## Protein content of migrasomes from human dysplastic oral keratinocyte DOK cells and DOK-derived lines (1 to 377 of 2264)

Migrasomes are membrane-bound organelles that form on the retraction fibres left behind by migrating cells. They carry cytoplasmic cargo that neighbouring cells can take up. Here migrasomes were purified from the dysplastic oral keratinocyte line DOK, a model of oral leukoplakia, and from two DOK-derived transformed lines, one of them made with the carcinogen 4-nitroquinoline 1-oxide. The three sources are pooled to show what these migrasomes generally contain.

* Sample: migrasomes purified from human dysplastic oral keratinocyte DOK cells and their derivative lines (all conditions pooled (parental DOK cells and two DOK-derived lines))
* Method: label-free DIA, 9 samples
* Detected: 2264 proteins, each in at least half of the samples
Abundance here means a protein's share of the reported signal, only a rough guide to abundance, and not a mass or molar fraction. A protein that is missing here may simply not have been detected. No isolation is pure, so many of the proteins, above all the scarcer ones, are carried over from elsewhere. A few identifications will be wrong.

1. ACTB Actin, cytoplasmic 1 [P60709]  68000 ppm
2. SLC3A2 Amino acid transporter heavy chain SLC3A2 [P08195]  19000 ppm
3. YWHAE 14-3-3 protein epsilon [P62258]  14000 ppm
4. CPNE2 Copine-2 [Q96FN4]  13000 ppm
5. ATP5F1B ATP synthase F(1) complex subunit beta, mitochondrial [P06576]  13000 ppm
6. ANXA1 Annexin A1 [P04083]  12000 ppm
7. HSP90B1 Endoplasmin [P14625]  9900 ppm
8. ANXA2 Annexin A2 [P07355]  9500 ppm
9. CALM1/CALM2/CALM3 Calmodulin-1 [P0DP23]  8600 ppm
10. HSP90AA1 Heat shock protein HSP 90-alpha [P07900]  8400 ppm
11. USP5 Ubiquitin carboxyl-terminal hydrolase 5 [P45974]  8100 ppm
12. GAPDH Glyceraldehyde-3-phosphate dehydrogenase [P04406]  8000 ppm
13. TLN1 Talin-1 [Q9Y490]  7800 ppm
14. OAT Ornithine aminotransferase, mitochondrial [P04181]  6800 ppm
15. SLC7A5 Large neutral amino acids transporter small subunit 1 [Q01650]  6700 ppm
16. HSPA5 Endoplasmic reticulum chaperone BiP [P11021]  6000 ppm
17. AP2M1 AP-2 complex subunit mu [Q96CW1]  5800 ppm
18. CAV1 Caveolin-1 [Q03135]  5800 ppm
19. EEF1A1 Elongation factor 1-alpha 1 [P68104]  5500 ppm
20. SLC25A5 ADP/ATP translocase 2 [P05141]  5400 ppm
21. PPIA Peptidyl-prolyl cis-trans isomerase A [P62937]  4700 ppm
22. PNPT1 Polyribonucleotide nucleotidyltransferase 1, mitochondrial [Q8TCS8]  4600 ppm
23. ATP1A1 Sodium/potassium-transporting ATPase subunit alpha-1 [P05023]  4500 ppm
24. GNA11 Guanine nucleotide-binding protein subunit alpha-11 [P29992]  4500 ppm
25. ANXA5 Annexin A5 [P08758]  4500 ppm
26. NIBAN2 Protein Niban 2 [Q96TA1]  4200 ppm
27. TXN Thioredoxin [P10599]  4100 ppm
28. YWHAZ 14-3-3 protein zeta/delta [P63104]  4100 ppm
29. HSPE1 10 kDa heat shock protein, mitochondrial [P61604]  4000 ppm
30. S100A11 Protein S100-A11 [P31949]  3800 ppm
31. CALR Calreticulin [P27797]  3600 ppm
32. KRT18 Keratin, type I cytoskeletal 18 [P05783]  3600 ppm
33. ATP2A2 Sarcoplasmic/endoplasmic reticulum calcium ATPase 2 [P16615]  3600 ppm
34. ENO1 Alpha-enolase [P06733]  3500 ppm
35. HSPD1 60 kDa heat shock protein, mitochondrial [P10809]  3500 ppm
36. SND1 Staphylococcal nuclease domain-containing protein 1 [Q7KZF4]  3400 ppm
37. ITGB1 Integrin beta-1 [P05556]  3400 ppm
38. ATP1B3 Sodium/potassium-transporting ATPase subunit beta-3 [P54709]  3400 ppm
39. S100A6 Protein S100-A6 [P06703]  3300 ppm
40. TNFAIP2 Tumor necrosis factor alpha-induced protein 2 [Q03169]  3300 ppm
41. LDHA L-lactate dehydrogenase A chain [P00338]  3300 ppm
42. GSTP1 Glutathione S-transferase P [P09211]  3300 ppm
43. UBA5 Ubiquitin-like modifier-activating enzyme 5 [Q9GZZ9]  3300 ppm, seen in 6 of 9
44. LAMP1 Lysosome-associated membrane glycoprotein 1 [P11279]  3300 ppm
45. UBE2K Ubiquitin-conjugating enzyme E2 K [P61086]  3200 ppm
46. PRDX4 Peroxiredoxin-4 [Q13162]  3200 ppm
47. TUBB6 Tubulin beta-6 chain [Q9BUF5]  3100 ppm
48. VCL Vinculin [P18206]  3100 ppm
49. GNAI2 Guanine nucleotide-binding protein G(i) subunit alpha-2 [P04899]  3100 ppm
50. CFL1 Cofilin-1 [P23528]  3100 ppm
51. ZMPSTE24 CAAX prenyl protease 1 homolog [O75844]  3100 ppm
52. UGP2 UTP--glucose-1-phosphate uridylyltransferase [Q16851]  2900 ppm
53. HSP90AB1 Heat shock protein HSP 90-beta [P08238]  2800 ppm
54. SLC25A3 Solute carrier family 25 member 3 [Q00325]  2800 ppm
55. S100A2 Protein S100-A2 [P29034]  2700 ppm
56. COL12A1 Collagen alpha-1(XII) chain [Q99715]  2700 ppm
57. PKM Pyruvate kinase PKM [P14618]  2700 ppm
58. P4HB Protein disulfide-isomerase [P07237]  2700 ppm
59. HSPA8 Heat shock cognate 71 kDa protein [P11142]  2700 ppm
60. MRPS31 Small ribosomal subunit protein mS31 [Q92665]  2600 ppm
61. PRDX1 Peroxiredoxin-1 [Q06830]  2600 ppm
62. PPIB Peptidyl-prolyl cis-trans isomerase B [P23284]  2500 ppm
63. TUBA1C Tubulin alpha-1C chain [Q9BQE3]  2500 ppm
64. H4C1 Histone H4 [P62805]  2500 ppm
65. PGK1 Phosphoglycerate kinase 1 [P00558]  2500 ppm
66. MRPL15 Large ribosomal subunit protein uL15m [Q9P015]  2500 ppm
67. MDH2 Malate dehydrogenase, mitochondrial [P40926]  2500 ppm
68. YWHAQ 14-3-3 protein theta [P27348]  2500 ppm
69. PDIA3 Protein disulfide-isomerase A3 [P30101]  2500 ppm
70. PFN1 Profilin-1 [P07737]  2400 ppm
71. TUBA4A Tubulin alpha-4A chain [P68366]  2400 ppm
72. B2M Beta-2-microglobulin [P61769]  2400 ppm
73. FSCN1 Fascin [Q16658]  2400 ppm
74. FLNB Filamin-B [O75369]  2400 ppm
75. H2BC12/H2BC12L/H2BC5/… Histone H2B type 1-K [O60814]  2400 ppm
76. ATAD3A ATPase family AAA domain-containing protein 3A [Q9NVI7]  2400 ppm
77. BSG Basigin [P35613]  2400 ppm
78. SFN 14-3-3 protein sigma [P31947]  2300 ppm
79. MSN Moesin [P26038]  2300 ppm
80. MARCKS Myristoylated alanine-rich C-kinase substrate [P29966]  2200 ppm
81. HADHB Trifunctional enzyme subunit beta, mitochondrial [P55084]  2200 ppm
82. CD47 Leukocyte surface antigen CD47 [Q08722]  2200 ppm
83. VDAC2 Non-selective voltage-gated ion channel VDAC2 [P45880]  2200 ppm
84. ALDOA Fructose-bisphosphate aldolase A [P04075]  2200 ppm
85. PRDX2 Peroxiredoxin-2 [P32119]  2200 ppm
86. ITGB4 Integrin beta-4 [P16144]  2200 ppm
87. SUCLA2 Succinate--CoA ligase [ADP-forming] subunit beta, mitochondrial [Q9P2R7]  2200 ppm
88. UBB/UBC/RPS27A/… Polyubiquitin-B [P0CG47]  2200 ppm
89. FAM83H Protein FAM83H [Q6ZRV2]  2200 ppm
90. GFM2 Ribosome-releasing factor 2, mitochondrial [Q969S9]  2200 ppm
91. TAPBP Tapasin [O15533]  2100 ppm
92. ITGA6 Integrin alpha-6 [P23229]  2100 ppm
93. PSMC5 26S proteasome regulatory subunit 8 [P62195]  2100 ppm
94. PSMD2 26S proteasome non-ATPase regulatory subunit 2 [Q13200]  2100 ppm
95. SHMT2 Serine hydroxymethyltransferase, mitochondrial [P34897]  2100 ppm
96. CANX Calnexin [P27824]  2000 ppm
97. RACK1 Small ribosomal subunit protein RACK1 [P63244]  2000 ppm
98. DYNC1H1 Cytoplasmic dynein 1 heavy chain 1 [Q14204]  2000 ppm
99. CD9 CD9 antigen [P21926]  2000 ppm
100. TACSTD2 Tumor-associated calcium signal transducer 2 [P09758]  2000 ppm
101. CIT Citron Rho-interacting kinase [O14578]  2000 ppm
102. GNB1 Guanine nucleotide-binding protein G(I)/G(S)/G(T) subunit beta-1 [P62873]  2000 ppm
103. ATP5F1A ATP synthase F(1) complex subunit alpha, mitochondrial [P25705]  1900 ppm
104. PHB1 Prohibitin 1 [P35232]  1900 ppm
105. EZR Ezrin [P15311]  1900 ppm
106. IMMT MICOS complex subunit MIC60 [Q16891]  1900 ppm
107. VDAC1 Non-selective voltage-gated ion channel VDAC1 [P21796]  1900 ppm
108. NDUFV1 NADH dehydrogenase [ubiquinone] flavoprotein 1, mitochondrial [P49821]  1900 ppm
109. CD59 CD59 glycoprotein [P13987]  1900 ppm
110. KIF23 Kinesin-like protein KIF23 [Q02241]  1800 ppm
111. CAT Catalase [P04040]  1800 ppm
112. LAMP2 Lysosome-associated membrane glycoprotein 2 [P13473]  1800 ppm
113. PDCD6 Programmed cell death protein 6 [O75340]  1800 ppm
114. TUBB Tubulin beta chain [P07437]  1700 ppm
115. SERPINH1 Serpin H1 [P50454]  1700 ppm
116. STOML2 Stomatin-like protein 2, mitochondrial [Q9UJZ1]  1700 ppm
117. KRT5 Keratin, type II cytoskeletal 5 [P13647]  1700 ppm
118. SLC1A5 Neutral amino acid transporter B(0) [Q15758]  1700 ppm
119. RACGAP1 Rac GTPase-activating protein 1 [Q9H0H5]  1700 ppm
120. ITGA3 Integrin alpha-3 [P26006]  1600 ppm
121. SLC25A6 ADP/ATP translocase 3 [P12236]  1600 ppm
122. CD63 CD63 antigen [P08962]  1600 ppm
123. S100A10 Protein S100-A10 [P60903]  1600 ppm
124. IDH1 Isocitrate dehydrogenase [NADP] cytoplasmic [O75874]  1600 ppm
125. RAC2 Ras-related C3 botulinum toxin substrate 2 [P15153]  1600 ppm
126. UGGT1 UDP-glucose:glycoprotein glucosyltransferase 1 [Q9NYU2]  1600 ppm
127. ASNS Asparagine synthetase [glutamine-hydrolyzing] [P08243]  1600 ppm
128. PRKCSH Glucosidase 2 subunit beta [P14314]  1500 ppm
129. IQGAP1 Ras GTPase-activating-like protein IQGAP1 [P46940]  1500 ppm
130. HSPA9 Stress-70 protein, mitochondrial [P38646]  1500 ppm
131. RPS4X Small ribosomal subunit protein eS4, X isoform [P62701]  1500 ppm
132. MBOAT7 Membrane-bound acylglycerophosphatidylinositol O-acyltransferase MBOAT7 [Q96N66]  1500 ppm
133. CAPNS1 Calpain small subunit 1 [P04632]  1500 ppm
134. EEF2 Elongation factor 2 [P13639]  1500 ppm
135. ITGA2 Integrin alpha-2 [P17301]  1500 ppm
136. HSPB1 Heat shock protein beta-1 [P04792]  1500 ppm
137. YES1 Tyrosine-protein kinase Yes [P07947]  1500 ppm
138. PARP9 Protein mono-ADP-ribosyltransferase PARP9 [Q8IXQ6]  1400 ppm
139. CCT4 T-complex protein 1 subunit delta [P50991]  1400 ppm
140. C1QBP Complement component 1 Q subcomponent-binding protein, mitochondrial [Q07021]  1400 ppm
141. SQOR Sulfide:quinone oxidoreductase, mitochondrial [Q9Y6N5]  1400 ppm
142. COX4I1 Cytochrome c oxidase subunit 4 isoform 1, mitochondrial [P13073]  1400 ppm
143. RRM1 Ribonucleoside-diphosphate reductase large subunit [P23921]  1400 ppm
144. EGFR Epidermal growth factor receptor [P00533]  1400 ppm
145. TUFM Elongation factor Tu, mitochondrial [P49411]  1400 ppm
146. CDC37 Hsp90 co-chaperone Cdc37 [Q16543]  1400 ppm
147. AHNAK Neuroblast differentiation-associated protein AHNAK [Q09666]  1400 ppm
148. PRDX3 Thioredoxin-dependent peroxide reductase, mitochondrial [P30048]  1400 ppm
149. VCP Transitional endoplasmic reticulum ATPase [P55072]  1300 ppm
150. HLA-A HLA class I histocompatibility antigen, A alpha chain [P04439]  1300 ppm
151. ATP1B1 Sodium/potassium-transporting ATPase subunit beta-1 [P05026]  1300 ppm
152. CCT3 T-complex protein 1 subunit gamma [P49368]  1300 ppm
153. EIF5A Eukaryotic translation initiation factor 5A-1 [P63241]  1300 ppm
154. GOT2 Aspartate aminotransferase, mitochondrial [P00505]  1300 ppm
155. GDI2 Rab GDP dissociation inhibitor beta [P50395]  1300 ppm
156. TYMP Thymidine phosphorylase [P19971]  1300 ppm, seen in 6 of 9
157. RAB10 Ras-related protein Rab-10 [P61026]  1300 ppm
158. CD44 CD44 antigen [P16070]  1300 ppm
159. EEF1G Elongation factor 1-gamma [P26641]  1300 ppm
160. CNPY2 Protein canopy homolog 2 [Q9Y2B0]  1300 ppm
161. YWHAG 14-3-3 protein gamma [P61981]  1300 ppm
162. SYPL1 Synaptophysin-like protein 1 [Q16563]  1200 ppm
163. PHB2 Prohibitin-2 [Q99623]  1200 ppm
164. HSPA1A/HSPA1B Heat shock 70 kDa protein 1A [P0DMV8]  1200 ppm
165. LDHB L-lactate dehydrogenase B chain [P07195]  1200 ppm
166. ANXA3 Annexin A3 [P12429]  1200 ppm
167. GLUD1 Glutamate dehydrogenase 1, mitochondrial [P00367]  1200 ppm
168. KRT2 Keratin, type II cytoskeletal 2 epidermal [P35908]  1200 ppm
169. ARF3/ARF1 ADP-ribosylation factor 3 [P61204]  1200 ppm
170. MYL6 Myosin light polypeptide 6 [P60660]  1200 ppm
171. EPHB3 Ephrin type-B receptor 3 [P54753]  1200 ppm, seen in 7 of 9
172. KRT19 Keratin, type I cytoskeletal 19 [P08727]  1200 ppm
173. PDIA6 Protein disulfide-isomerase A6 [Q15084]  1200 ppm
174. MT-CO2 Cytochrome c oxidase subunit 2 [P00403]  1200 ppm
175. RHOA Transforming protein RhoA [P61586]  1100 ppm
176. CS Citrate synthase, mitochondrial [O75390]  1100 ppm
177. COX5B Cytochrome c oxidase subunit 5B, mitochondrial [P10606]  1100 ppm
178. TPI1 Triosephosphate isomerase [P60174]  1100 ppm
179. GNAS Guanine nucleotide-binding protein G(s) subunit alpha isoforms short [P63092]  1100 ppm
180. YWHAB 14-3-3 protein beta/alpha [P31946]  1100 ppm
181. HLA-C HLA class I histocompatibility antigen, C alpha chain [P10321]  1100 ppm
182. RAP1A Ras-related protein Rap-1A [P62834]  1100 ppm
183. CLIC1 Chloride intracellular channel protein 1 [O00299]  1100 ppm
184. MYO1B Unconventional myosin-Ib [O43795]  1100 ppm
185. PSMA1 Proteasome subunit alpha type-1 [P25786]  1100 ppm
186. MYH9 Myosin-9 [P35579]  1100 ppm
187. PDIA4 Protein disulfide-isomerase A4 [P13667]  1100 ppm
188. UBXN1 UBX domain-containing protein 1 [Q04323]  1100 ppm, seen in 7 of 9
189. RPS15A Small ribosomal subunit protein uS8 [P62244]  1100 ppm
190. NPEPPS Puromycin-sensitive aminopeptidase [P55786]  1100 ppm
191. VDAC3 Non-selective voltage-gated ion channel VDAC3 [Q9Y277]  1100 ppm
192. SSR1 Translocon-associated protein subunit alpha [P43307]  1000 ppm
193. PDHX Pyruvate dehydrogenase protein X component, mitochondrial [O00330]  1000 ppm
194. FH Fumarate hydratase, mitochondrial [P07954]  1000 ppm
195. HADHA Trifunctional enzyme subunit alpha, mitochondrial [P40939]  1000 ppm
196. NME1 Nucleoside diphosphate kinase A [P15531]  1000 ppm
197. GANAB Neutral alpha-glucosidase AB [Q14697]  1000 ppm
198. ACTN4 Alpha-actinin-4 [O43707]  1000 ppm
199. PSMC2 26S proteasome regulatory subunit 7 [P35998]  1000 ppm
200. RPN1 Dolichyl-diphosphooligosaccharide--protein glycosyltransferase subunit 1 [P04843]  1000 ppm
201. PDCD6IP Programmed cell death 6-interacting protein [Q8WUM4]  1000 ppm
202. MIF Macrophage migration inhibitory factor [P14174]  1000 ppm
203. HSPA1L Heat shock 70 kDa protein 1-like [P34931]  1000 ppm
204. ABCB6 ATP-binding cassette sub-family B member 6 [Q9NP58]  990 ppm
205. DDOST Dolichyl-diphosphooligosaccharide--protein glycosyltransferase 48 kDa subunit [P39656]  980 ppm
206. PRDX5 Peroxiredoxin-5, mitochondrial [P30044]  970 ppm
207. ALPP Alkaline phosphatase, placental type [P05187]  950 ppm
208. F3 Tissue factor [P13726]  910 ppm
209. HSDL2 Hydroxysteroid dehydrogenase-like protein 2 [Q6YN16]  910 ppm
210. HLA-E HLA class I histocompatibility antigen, alpha chain E [P13747]  910 ppm
211. PLS3 Plastin-3 [P13797]  900 ppm
212. RAN GTP-binding nuclear protein Ran [P62826]  890 ppm
213. PKP3 Plakophilin-3 [Q9Y446]  890 ppm
214. TRAP1 Heat shock protein 75 kDa, mitochondrial [Q12931]  890 ppm
215. COX5A Cytochrome c oxidase subunit 5A, mitochondrial [P20674]  890 ppm
216. GNG12 Guanine nucleotide-binding protein G(I)/G(S)/G(O) subunit gamma-12 [Q9UBI6]  880 ppm
217. SDHA Succinate dehydrogenase [ubiquinone] flavoprotein subunit, mitochondrial [P31040]  880 ppm
218. TAGLN2 Transgelin-2 [P37802]  880 ppm
219. CYCS Cytochrome c [P99999]  870 ppm
220. CKAP4 Cytoskeleton-associated protein 4 [Q07065]  860 ppm
221. SEC63 Translocation protein SEC63 homolog [Q9UGP8]  850 ppm
222. ITGB6 Integrin beta-6 [P18564]  840 ppm
223. RPN2 Dolichyl-diphosphooligosaccharide--protein glycosyltransferase subunit 2 [P04844]  840 ppm
224. ACTN1 Alpha-actinin-1 [P12814]  830 ppm
225. SLC16A1 Monocarboxylate transporter 1 [P53985]  820 ppm
226. COX7A2 Cytochrome c oxidase subunit 7A2, mitochondrial [P14406]  810 ppm
227. COX6C Cytochrome c oxidase subunit 6C [P09669]  810 ppm
228. MYOF Myoferlin [Q9NZM1]  810 ppm
229. NSFL1C NSFL1 cofactor p47 [Q9UNZ2]  810 ppm
230. DIAPH1 Protein diaphanous homolog 1 [O60610]  800 ppm
231. MTAP S-methyl-5'-thioadenosine phosphorylase [Q13126]  800 ppm, seen in 8 of 9
232. RAB14 Ras-related protein Rab-14 [P61106]  790 ppm
233. UQCRC2 Cytochrome b-c1 complex subunit 2, mitochondrial [P22695]  790 ppm
234. KRT14 Keratin, type I cytoskeletal 14 [P02533]  780 ppm
235. ARF4 ADP-ribosylation factor 4 [P18085]  780 ppm
236. JUP Junction plakoglobin [P14923]  780 ppm
237. LRRC59 Leucine-rich repeat-containing protein 59 [Q96AG4]  780 ppm, seen in 5 of 9
238. TXNDC5 Thioredoxin domain-containing protein 5 [Q8NBS9]  780 ppm
239. CTSD Cathepsin D [P07339]  780 ppm
240. LYN Tyrosine-protein kinase Lyn [P07948]  770 ppm
241. UQCRC1 Cytochrome b-c1 complex subunit 1, mitochondrial [P31930]  770 ppm
242. ISOC2 Isochorismatase domain-containing protein 2 [Q96AB3]  760 ppm, seen in 8 of 9
243. PI4K2A Phosphatidylinositol 4-kinase type 2-alpha [Q9BTU6]  760 ppm
244. MRPL43 Large ribosomal subunit protein mL43 [Q8N983]  750 ppm
245. DLD Dihydrolipoyl dehydrogenase, mitochondrial [P09622]  750 ppm
246. HINT2 Adenosine 5'-monophosphoramidase HINT2 [Q9BX68]  740 ppm
247. HSPBP1 Hsp70-binding protein 1 [Q9NZL4]  730 ppm
248. PDLIM1 PDZ and LIM domain protein 1 [O00151]  730 ppm
249. TMED10 Transmembrane emp24 domain-containing protein 10 [P49755]  730 ppm
250. RALA Ras-related protein Ral-A [P11233]  720 ppm
251. ALDH4A1 Delta-1-pyrroline-5-carboxylate dehydrogenase, mitochondrial [P30038]  700 ppm
252. SSBP1 Single-stranded DNA-binding protein, mitochondrial [Q04837]  700 ppm
253. DLST Dihydrolipoyllysine-residue succinyltransferase component of 2-oxoglutarate dehydrogenase complex, mitochondrial [P36957]  690 ppm
254. CDC42 Cell division control protein 42 homolog [P60953]  690 ppm
255. SLC2A1 Solute carrier family 2, facilitated glucose transporter member 1 [P11166]  680 ppm
256. NPTN Neuroplastin [Q9Y639]  680 ppm
257. COTL1 Coactosin-like protein [Q14019]  680 ppm
258. PLS1 Plastin-1 [Q14651]  680 ppm
259. CTNND1 Catenin delta-1 [O60716]  680 ppm
260. HNRNPU Heterogeneous nuclear ribonucleoprotein U [Q00839]  680 ppm
261. MRPS16 Small ribosomal subunit protein bS16m [Q9Y3D3]  670 ppm
262. CTNNA1 Catenin alpha-1 [P35221]  660 ppm
263. DLAT Dihydrolipoyllysine-residue acetyltransferase component of pyruvate dehydrogenase complex, mitochondrial [P10515]  660 ppm
264. NME2 Nucleoside diphosphate kinase B [P22392]  660 ppm
265. PLP2 Proteolipid protein 2 [Q04941]  660 ppm
266. TOMM40 Mitochondrial import receptor subunit TOM40 homolog [O96008]  650 ppm
267. LRPPRC Leucine-rich PPR motif-containing protein, mitochondrial [P42704]  650 ppm
268. CLDN1 Claudin-1 [O95832]  640 ppm
269. RPL3 Large ribosomal subunit protein uL3 [P39023]  640 ppm
270. CSE1L Exportin-2 [P55060]  640 ppm
271. CYC1 Cytochrome c1, heme protein, mitochondrial [P08574]  640 ppm
272. GNB2 Guanine nucleotide-binding protein G(I)/G(S)/G(T) subunit beta-2 [P62879]  640 ppm
273. CSRP2 Cysteine and glycine-rich protein 2 [Q16527]  630 ppm, seen in 7 of 9
274. ALDH1A3 Retinaldehyde dehydrogenase 3 [P47895]  630 ppm
275. MYO1C Unconventional myosin-Ic [O00159]  630 ppm
276. ETFA Electron transfer flavoprotein subunit alpha, mitochondrial [P13804]  620 ppm
277. PGAM1 Phosphoglycerate mutase 1 [P18669]  620 ppm
278. ATP5F1D ATP synthase F(1) complex subunit delta, mitochondrial [P30049]  620 ppm
279. CAPN1 Calpain-1 catalytic subunit [P07384]  620 ppm
280. ANXA11 Annexin A11 [P50995]  620 ppm
281. MRPS7 Small ribosomal subunit protein uS7m [Q9Y2R9]  620 ppm
282. FBL rRNA 2'-O-methyltransferase fibrillarin [P22087]  620 ppm
283. PSME1 Proteasome activator complex subunit 1 [Q06323]  620 ppm
284. MRPL37 Large ribosomal subunit protein mL37 [Q9BZE1]  610 ppm
285. RPS11 Small ribosomal subunit protein uS17 [P62280]  610 ppm
286. TPM4 Tropomyosin alpha-4 chain [P67936]  610 ppm
287. TMEM109 Voltage-gated monoatomic cation channel TMEM109 [Q9BVC6]  610 ppm
288. APMAP Adipocyte plasma membrane-associated protein [Q9HDC9]  600 ppm
289. SLC38A2 Sodium-coupled neutral amino acid symporter 2 [Q96QD8]  600 ppm
290. PLEC Plectin [Q15149]  600 ppm
291. RPS9 Small ribosomal subunit protein uS4 [P46781]  600 ppm
292. GART Trifunctional purine biosynthetic protein adenosine-3 [P22102]  600 ppm
293. SDCBP Syntenin-1 [O00560]  600 ppm
294. LAMC2 Laminin subunit gamma-2 [Q13753]  600 ppm
295. MRPL12 Large ribosomal subunit protein bL12m [P52815]  600 ppm
296. KRT7 Keratin, type II cytoskeletal 7 [P08729]  590 ppm
297. ACTR2 Actin-related protein 2 [P61160]  590 ppm
298. CNP 2',3'-cyclic-nucleotide 3'-phosphodiesterase [P09543]  590 ppm
299. RAP2B Ras-related protein Rap-2b [P61225]  590 ppm
300. AHCY Adenosylhomocysteinase [P23526]  580 ppm
301. RPL30 Large ribosomal subunit protein eL30 [P62888]  580 ppm
302. SOD2 Superoxide dismutase [Mn], mitochondrial [P04179]  580 ppm
303. LAMB3 Laminin subunit beta-3 [Q13751]  570 ppm
304. ARF5 ADP-ribosylation factor 5 [P84085]  550 ppm
305. UGDH UDP-glucose 6-dehydrogenase [O60701]  550 ppm
306. PLXNB2 Plexin-B2 [O15031]  550 ppm
307. ECHS1 Enoyl-CoA hydratase, mitochondrial [P30084]  550 ppm
308. ANXA8 Annexin A8 [P13928]  550 ppm
309. NDUFS7 NADH dehydrogenase [ubiquinone] iron-sulfur protein 7, mitochondrial [O75251]  550 ppm
310. STT3A Dolichyl-diphosphooligosaccharide--protein glycosyltransferase subunit STT3A [P46977]  540 ppm
311. TMED9 Transmembrane emp24 domain-containing protein 9 [Q9BVK6]  540 ppm
312. FLOT2 Flotillin-2 [Q14254]  540 ppm
313. ERP29 Endoplasmic reticulum resident protein 29 [P30040]  540 ppm
314. TMEM43 Transmembrane protein 43 [Q9BTV4]  540 ppm
315. ANXA4 Annexin A4 [P09525]  540 ppm
316. TMEM126A Transmembrane protein 126A [Q9H061]  540 ppm
317. CTPS1 CTP synthase 1 [P17812]  530 ppm
318. NARS1 Asparagine--tRNA ligase, cytoplasmic [O43776]  530 ppm, seen in 8 of 9
319. CPNE3 Copine-3 [O75131]  530 ppm
320. S100A8 Protein S100-A8 [P05109]  530 ppm, seen in 8 of 9
321. TKT Transketolase [P29401]  520 ppm
322. FERMT1 Fermitin family homolog 1 [Q9BQL6]  520 ppm
323. PRDX6 Peroxiredoxin-6 [P30041]  520 ppm
324. UQCRFS1 Cytochrome b-c1 complex subunit Rieske, mitochondrial [P47985]  520 ppm
325. HYOU1 Hypoxia up-regulated protein 1 [Q9Y4L1]  520 ppm
326. ETFB Electron transfer flavoprotein subunit beta [P38117]  520 ppm
327. TPT1 Translationally-controlled tumor protein [P13693]  510 ppm
328. GNAI3 Guanine nucleotide-binding protein G(i) subunit alpha-3 [P08754]  510 ppm
329. LAMA5 Laminin subunit alpha-5 [O15230]  510 ppm
330. DAD1 Dolichyl-diphosphooligosaccharide--protein glycosyltransferase subunit DAD1 [P61803]  510 ppm
331. CALU Calumenin [O43852]  500 ppm
332. KRT6A Keratin, type II cytoskeletal 6A [P02538]  500 ppm
333. RAC1 Ras-related C3 botulinum toxin substrate 1 [P63000]  500 ppm
334. APOE Apolipoprotein E [P02649]  500 ppm
335. SLC25A24 Mitochondrial adenyl nucleotide antiporter SLC25A24 [Q6NUK1]  500 ppm
336. PITRM1 Presequence protease, mitochondrial [Q5JRX3]  490 ppm
337. CLTC Clathrin heavy chain 1 [Q00610]  490 ppm
338. CDCP1 CUB domain-containing protein 1 [Q9H5V8]  490 ppm
339. RAB7A Ras-related protein Rab-7a [P51149]  490 ppm
340. MMUT Methylmalonyl-CoA mutase, mitochondrial [P22033]  490 ppm
341. ACADVL Very long-chain specific acyl-CoA dehydrogenase, mitochondrial [P49748]  490 ppm
342. TUBB3 Tubulin beta-3 chain [Q13509]  490 ppm
343. CAP1 Adenylyl cyclase-associated protein 1 [Q01518]  490 ppm
344. GNAQ Guanine nucleotide-binding protein G(q) subunit alpha [P50148]  490 ppm
345. IGFBP3 Insulin-like growth factor-binding protein 3 [P17936]  490 ppm
346. DDAH1 N(G),N(G)-dimethylarginine dimethylaminohydrolase 1 [O94760]  480 ppm
347. LGALS3BP Galectin-3-binding protein [Q08380]  480 ppm
348. CD151 CD151 antigen [P48509]  480 ppm
349. DSG2 Desmoglein-2 [Q14126]  480 ppm
350. CAPRIN1 Caprin-1 [Q14444]  480 ppm, seen in 8 of 9
351. MOB1B/MOB1A MOB kinase activator 1B [Q7L9L4]  480 ppm
352. TMEM33 Transmembrane protein 33 [P57088]  470 ppm
353. RPS6 Small ribosomal subunit protein eS6 [P62753]  470 ppm
354. TARS1 Threonine--tRNA ligase 1, cytoplasmic [P26639]  470 ppm
355. ADAM10 Disintegrin and metalloproteinase domain-containing protein 10 [O14672]  470 ppm
356. MRPL22 Large ribosomal subunit protein uL22m [Q9NWU5]  460 ppm
357. PFKP ATP-dependent 6-phosphofructokinase, platelet type [Q01813]  460 ppm
358. F11R Junctional adhesion molecule A [Q9Y624]  460 ppm
359. RPS7 Small ribosomal subunit protein eS7 [P62081]  460 ppm, seen in 8 of 9
360. PA2G4 Proliferation-associated protein 2G4 [Q9UQ80]  460 ppm
361. FTH1 Ferritin heavy chain [P02794]  460 ppm
362. EDIL3 EGF-like repeat and discoidin I-like domain-containing protein 3 [O43854]  460 ppm
363. NUCB2 Nucleobindin-2 [P80303]  460 ppm
364. EIF4A1 Eukaryotic initiation factor 4A-I [P60842]  460 ppm
365. KRAS GTPase KRas [P01116]  450 ppm
366. RPS25 Small ribosomal subunit protein eS25 [P62851]  450 ppm
367. NAP1L1 Nucleosome assembly protein 1-like 1 [P55209]  450 ppm
368. PSAT1 Phosphoserine aminotransferase [Q9Y617]  450 ppm
369. MYL12B/MYL12A Myosin regulatory light chain 12B [O14950]  450 ppm
370. ARHGDIA Rho GDP-dissociation inhibitor 1 [P52565]  450 ppm
371. HM13 Signal peptide peptidase [Q8TCT9]  450 ppm
372. ATP5PD ATP synthase peripheral stalk subunit d, mitochondrial [O75947]  450 ppm
373. MRPL39 Large ribosomal subunit protein mL39 [Q9NYK5]  450 ppm
374. PHLDA1 Pleckstrin homology-like domain family A member 1 [Q8WV24]  440 ppm
375. TMX1 Thioredoxin-related transmembrane protein 1 [Q9H3N1]  440 ppm
376. CCT8 T-complex protein 1 subunit theta [P50990]  440 ppm
377. PTGFRN Prostaglandin F2 receptor negative regulator [Q9P2B2]  440 ppm

Cytoskeletal and membrane-associated proteins rank near the top: beta-actin, annexins A1, A2 and A5, talin-1, integrin beta-1, caveolin-1 and the Na+/K+-ATPase. This fits vesicles that bud from adhesion-linked retraction fibres. Mitochondrial proteins such as ATP synthase subunit beta and HSPD1 also appear, which may reflect mitochondria carried in migrasomes or co-purifying organelles, and the pool mixes parental and transformed cell lines.